**Canis lupus RNA binding motif protein 3 (RBM3) [E2R771]**

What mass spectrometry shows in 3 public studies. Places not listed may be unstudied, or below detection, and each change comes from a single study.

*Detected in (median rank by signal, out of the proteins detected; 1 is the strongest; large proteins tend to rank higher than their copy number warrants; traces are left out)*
endothelial colony-forming cells: rank 500 of 7200 (1 study)
mammary tumor: rank 1200 of 2000 (1 study)

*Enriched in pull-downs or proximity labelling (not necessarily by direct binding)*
claudin 10b pull-down vs GFP alone, in anti-GFP pull-downs from MDCK-C7 cells expressing tagged human claudins or GFP: 2.2-fold (n=4)